Title: SPTAN1 (Spectrin alpha, non-erythrocytic 1) in Macaca fascicularis

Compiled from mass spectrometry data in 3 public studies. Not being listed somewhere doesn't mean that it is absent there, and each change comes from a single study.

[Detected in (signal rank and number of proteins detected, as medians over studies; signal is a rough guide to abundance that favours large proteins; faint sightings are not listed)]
cerebral cortex	#4 of 5300 (1 study)
spinal cord	#13 of 5200 (1 study)
liver	#410 of 4300 (1 study)

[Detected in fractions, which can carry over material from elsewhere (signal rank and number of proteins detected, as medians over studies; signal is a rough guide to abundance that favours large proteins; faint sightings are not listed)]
cerebral cortex, synaptosomes	#140 of 7900 (1 study)